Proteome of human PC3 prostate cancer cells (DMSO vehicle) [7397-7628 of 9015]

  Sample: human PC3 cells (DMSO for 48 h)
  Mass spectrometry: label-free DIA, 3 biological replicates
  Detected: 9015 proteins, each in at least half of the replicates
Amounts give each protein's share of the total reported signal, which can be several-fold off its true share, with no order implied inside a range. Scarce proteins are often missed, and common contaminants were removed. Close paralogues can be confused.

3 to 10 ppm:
  ABHD14A (Protein ABHD14A)
  ADCY6 (Adenylate cyclase type 6)
  ADGRV1 (Adhesion G-protein coupled receptor V1)
  AFF1 (AF4/FMR2 family member 1)
  ALMS1 (Centrosome-associated protein ALMS1)
  ANKRD13C (Ankyrin repeat domain-containing protein 13C)
  ANKRD49 (Ankyrin repeat domain-containing protein 49)
  ARF3 (ADP-ribosylation factor 3)
  ARHGAP23 (Rho GTPase-activating protein 23)
  ARHGEF26 (Rho guanine nucleotide exchange factor 26)
  ARL5B (ADP-ribosylation factor-like protein 5B)
  ARMCX5 (Armadillo repeat-containing X-linked protein 5)
  ATAD2B (ATPase family AAA domain-containing protein 2B)
  ATAT1 (Alpha-tubulin N-acetyltransferase 1)
  ATF7 (Cyclic AMP-dependent transcription factor ATF-7)
  ATXN1L (Ataxin-1-like)
  ATXN7L1 (Ataxin-7-like protein 1)
  BAP1 (Ubiquitin carboxyl-terminal hydrolase BAP1)
  BAZ2B (Bromodomain adjacent to zinc finger domain protein 2B)
  BBS7 (BBSome complex member BBS7)
  BCOR (BCL-6 corepressor)
  BLOC1S2 (Biogenesis of lysosome-related organelles complex 1 subunit 2)
  BLTP1 (Bridge-like lipid transfer protein family member 1)
  BOD1 (Biorientation of chromosomes in cell division protein 1)
  C18orf32 (UPF0729 protein C18orf32)
  C3orf33 (Protein C3orf33)
  C5orf24 (UPF0461 protein C5orf24)
  CACNA2D1 (Voltage-dependent calcium channel subunit alpha-2/delta-1)
  CAMKK2 (Calcium/calmodulin-dependent protein kinase kinase 2)
  CAMKMT (Calmodulin-lysine N-methyltransferase)
  CDC26 (Anaphase-promoting complex subunit CDC26)
  CDPF1 (Cysteine-rich DPF motif domain-containing protein 1)
  CDT1 (DNA replication factor Cdt1)
  CEP152 (Centrosomal protein of 152 kDa)
  CEP57 (Centrosomal protein of 57 kDa)
  CETN3 (Centrin-3)
  CFAP410 (Cilia- and flagella-associated protein 410)
  CHST7 (Carbohydrate sulfotransferase 7)
  CMC4 (Cx9C motif-containing protein 4)
  CNKSR1 (Connector enhancer of kinase suppressor of ras 1)
  COA1 (Cytochrome c oxidase assembly factor 1 homolog)
  COQ7 (NADPH-dependent 3-demethoxyubiquinone 3-hydroxylase, mitochondrial)
  CTBS (Di-N-acetylchitobiase)
  DBF4 (Protein DBF4 homolog A)
  DDX11 (ATP-dependent DNA helicase DDX11)
  DENND5A (DENN domain-containing protein 5A)
  DGAT1 (Diacylglycerol O-acyltransferase 1)
  DISP2 (Protein dispatched homolog 2)
  DMAC2L (ATP synthase subunit s, mitochondrial)
  DNAH14 (Dynein axonemal heavy chain 14)
  DPY19L4 (Probable C-mannosyltransferase DPY19L4)
  DTWD1 (tRNA-uridine aminocarboxypropyltransferase 1)
  DUX3 (Putative double homeobox protein 3)
  E2F6 (Transcription factor E2F6)
  EEF2KMT (Protein-lysine N-methyltransferase EEF2KMT)
  EFEMP1 (EGF-containing fibulin-like extracellular matrix protein 1)
  ELF3 (ETS-related transcription factor Elf-3)
  ELFN2 (Protein phosphatase 1 regulatory subunit 29)
  EPS8L1 (Epidermal growth factor receptor kinase substrate 8-like protein 1)
  ERN1 (Serine/threonine-protein kinase/endoribonuclease IRE1)
  ETV6 (Transcription factor ETV6)
  FAM135A (Protein FAM135A)
  FAM171A1 (Protein FAM171A1)
  FAM193A (Protein FAM193A)
  FAN1 (Fanconi-associated nuclease 1)
  FANCE (Fanconi anemia group E protein)
  FANCM (Fanconi anemia group M protein)
  FBP1 (Fructose-1,6-bisphosphatase 1)
  FBXL3 (F-box/LRR-repeat protein 3)
  FEM1C (Protein fem-1 homolog C)
  FER1L4
  FGFR1OP2 (FGFR1 oncogene partner 2)
  FGFR3 (Fibroblast growth factor receptor 3)
  FGGY (FGGY carbohydrate kinase domain-containing protein)
  FMN2 (Formin-2)
  FOXM1 (Forkhead box protein M1)
  FSTL3 (Follistatin-related protein 3)
  FYN (Tyrosine-protein kinase Fyn)
  GAB2 (GRB2-associated-binding protein 2)
  GCNT2 (N-acetyllactosaminide beta-1,6-N-acetylglucosaminyl-transferase)
  GFOD2 (Glucose-fructose oxidoreductase domain-containing protein 2)
  GPR176 (G-protein coupled receptor 176)
  GPRASP2 (G-protein coupled receptor-associated sorting protein 2)
  HAUS1 (HAUS augmin-like complex subunit 1)
  HDDC3 (Guanosine-3',5'-bis(diphosphate) 3'-pyrophosphohydrolase MESH1)
  HOMEZ (Homeobox and leucine zipper protein Homez)
  HYI (Putative hydroxypyruvate isomerase)
  ING4 (Inhibitor of growth protein 4)
  INPP5A (Inositol polyphosphate-5-phosphatase A)
  JAG2 (Protein jagged-2)
  JAK2 (Tyrosine-protein kinase JAK2)
  JMY (Junction-mediating and -regulatory protein)
  JRK (Jerky protein homolog)
  KCNAB2 (Voltage-gated potassium channel subunit beta-2)
  KDR (Vascular endothelial growth factor receptor 2)
  KLF12 (Krueppel-like factor 12)
  KLHL12 (Kelch-like protein 12)
  LCOR (Ligand-dependent corepressor)
  LIFR (Leukemia inhibitory factor receptor)
  LIN37 (Protein lin-37 homolog)
  LIN52 (Protein lin-52 homolog)
  LIX1L (LIX1-like protein)
  LMBRD1 (Lysosomal cobalamin transport escort protein LMBD1)
  LMCD1 (LIM and cysteine-rich domains protein 1)
  MANEAL (Glycoprotein endo-alpha-1,2-mannosidase-like protein)
  MARCHF7 (E3 ubiquitin-protein ligase MARCHF7)
  MAZ (Myc-associated zinc finger protein)
  MBTPS1 (Membrane-bound transcription factor site-1 protease)
  MCM10 (Protein MCM10 homolog)
  MCTP2 (Multiple C2 and transmembrane domain-containing protein 2)
  METAP1D (Methionine aminopeptidase 1D, mitochondrial)
  METTL15 (12S rRNA N(4)-cytidine methyltransferase METTL15)
  METTL25 (Probable methyltransferase-like protein 25)
  METTL4 (N(6)-adenine-specific methyltransferase METTL4)
  MGRN1 (E3 ubiquitin-protein ligase MGRN1)
  MICALL2 (MICAL-like protein 2)
  MKS1 (Tectonic-like complex member MKS1)
  MPHOSPH9 (M-phase phosphoprotein 9)
  MSANTD2 (Myb/SANT-like DNA-binding domain-containing protein 2)
  MTBP (Mdm2-binding protein)
  MTERF4 (Transcription termination factor 4, mitochondrial)
  MTF2 (Metal-response element-binding transcription factor 2)
  MTFR2 (Mitochondrial fission regulator 2)
  MTSS2 (Protein MTSS 2)
  MUS81 (Structure-specific endonuclease subunit MUS81)
  NAV2 (Neuron navigator 2)
  NFIA (Nuclear factor 1 A-type)
  NFKBIB (NF-kappa-B inhibitor beta)
  NID1 (Nidogen-1)
  NKIRAS1 (NF-kappa-B inhibitor-interacting Ras-like protein 1)
  NME4 (Nucleoside diphosphate kinase, mitochondrial)
  NMES1 (Normal mucosa of esophagus-specific gene 1 protein)
  NOTCH1 (Neurogenic locus notch homolog protein 1)
  NSMAF (Protein FAN)
  NUDT18 (8-oxo-dGDP phosphatase NUDT18)
  OPHN1 (Oligophrenin-1)
  PARD6G (Partitioning defective 6 homolog gamma)
  PCDHA12 (Protocadherin alpha-12)
  PEX10 (Peroxisome biogenesis factor 10)
  PEX2 (Peroxisome biogenesis factor 2)
  PIGX (GPI alpha-1,4-mannosyltransferase I, stabilizing subunit)
  PIK3R3 (Phosphatidylinositol 3-kinase regulatory subunit gamma)
  PKIG (cAMP-dependent protein kinase inhibitor gamma)
  PLAAT3 (Phospholipase A and acyltransferase 3)
  PLIN2 (Perilipin-2)
  POMT2 (Protein O-mannosyl-transferase 2)
  PRDM2 (PR domain zinc finger protein 2)
  PRMT6 (Protein arginine N-methyltransferase 6)
  PSD3 (PH and SEC7 domain-containing protein 3)
  PSMC3IP (Homologous-pairing protein 2 homolog)
  R3HCC1L (Coiled-coil domain-containing protein R3HCC1L)
  R3HDM2 (R3H domain-containing protein 2)
  RASSF7 (Ras association domain-containing protein 7)
  RBBP8 (DNA endonuclease RBBP8)
  RBM48 (RNA-binding protein 48)
  REXO1 (RNA exonuclease 1 homolog)
  RILP (Rab-interacting lysosomal protein)
  RLIM (E3 ubiquitin-protein ligase RLIM)
  RNF135 (E3 ubiquitin-protein ligase RNF135)
  RNF138 (E3 ubiquitin-protein ligase RNF138)
  RNF139 (E3 ubiquitin-protein ligase RNF139)
  RNF146 (E3 ubiquitin-protein ligase RNF146)
  SAMD8 (Sphingomyelin synthase-related protein 1)
  SCNM1 (Sodium channel modifier 1)
  SEC14L4 (SEC14-like protein 4)
  SECTM1 (Secreted and transmembrane protein 1)
  SELENOM (Selenoprotein M)
  SEMA3A (Semaphorin-3A)
  SENP8 (Sentrin-specific protease 8)
  SESTD1 (SEC14 domain and spectrin repeat-containing protein 1)
  SETD6 (N-lysine methyltransferase SETD6)
  SFXN5 (Sideroflexin-5)
  SGF29 (SAGA-associated factor 29)
  SH3TC1 (SH3 domain and tetratricopeptide repeat-containing protein 1)
  SH3TC2 (SH3 domain and tetratricopeptide repeat-containing protein 2)
  SHROOM1 (Protein Shroom1)
  SHROOM3 (Protein Shroom3)
  SKA2 (Spindle and kinetochore-associated protein 2)
  SLC25A30 (Kidney mitochondrial carrier protein 1)
  SLC35A1 (CMP-sialic acid transporter)
  SLC35F6 (Solute carrier family 35 member F6)
  SLC36A1 (Proton-coupled amino acid transporter 1)
  SLC4A4 (Electrogenic sodium bicarbonate cotransporter 1)
  SLITRK4 (SLIT and NTRK-like protein 4)
  SLITRK6 (SLIT and NTRK-like protein 6)
  SP3 (Transcription factor Sp3)
  SPATA33 (Spermatogenesis-associated protein 33)
  SPDEF (SAM pointed domain-containing Ets transcription factor)
  SPG7 (Mitochondrial inner membrane m-AAA protease component paraplegin)
  ST3GAL2 (CMP-N-acetylneuraminate-beta-galactosamide-alpha-2,3-sialyltransferase 2)
  STIL (SCL-interrupting locus protein)
  SUPT20H (Transcription factor SPT20 homolog)
  SYTL1 (Synaptotagmin-like protein 1)
  TAF1A (TATA box-binding protein-associated factor RNA polymerase I subunit A)
  TAFAZZIN (Tafazzin)
  TENM4 (Teneurin-4)
  TGOLN2 (Trans-Golgi network integral membrane protein 2)
  TICAM1 (TIR domain-containing adapter molecule 1)
  TICRR (Treslin)
  TINF2 (TERF1-interacting nuclear factor 2)
  TMEM186 (Transmembrane protein 186)
  TMEM219 (Insulin-like growth factor-binding protein 3 receptor)
  TMEM92 (Transmembrane protein 92)
  TMPPE (Transmembrane protein with metallophosphoesterase domain)
  TOPORS (E3 ubiquitin-protein ligase Topors)
  TPRN (Taperin)
  TRMT44 (Probable tRNA (uracil-O(2)-)-methyltransferase)
  TUBE1 (Tubulin epsilon chain)
  TUFT1 (Tuftelin)
  TVP23C/TVP23B (Golgi apparatus membrane protein TVP23 homolog C)
  TXNDC16 (Thioredoxin domain-containing protein 16)
  UBE2J1 (Ubiquitin-conjugating enzyme E2 J1)
  UGCG (Ceramide glucosyltransferase)
  UNC119 (Protein unc-119 homolog A)
  USP18 (Ubl carboxyl-terminal hydrolase 18)
  USP20 (Ubiquitin carboxyl-terminal hydrolase 20)
  USP37 (Ubiquitin carboxyl-terminal hydrolase 37)
  YJU2B (Probable splicing factor YJU2B)
  ZBED5 (Zinc finger BED domain-containing protein 5)
  ZBTB2 (Zinc finger and BTB domain-containing protein 2)
  ZDHHC4 (Palmitoyltransferase ZDHHC4)
  ZEB1 (Zinc finger E-box-binding homeobox 1)
  ZKSCAN8 (Zinc finger protein with KRAB and SCAN domains 8)
  ZNF264 (Zinc finger protein 264)
  ZNF292 (Zinc finger protein 292)
  ZNF44 (Zinc finger protein 44)
  ZNF581 (Zinc finger protein 581)
  ZNF584 (Zinc finger protein 584)
  ZNF618 (Zinc finger protein 618)
  ZNF654 (Zinc finger protein 654)
  ZNF8 (Zinc finger protein 8)
  ZNRF1 (E3 ubiquitin-protein ligase ZNRF1)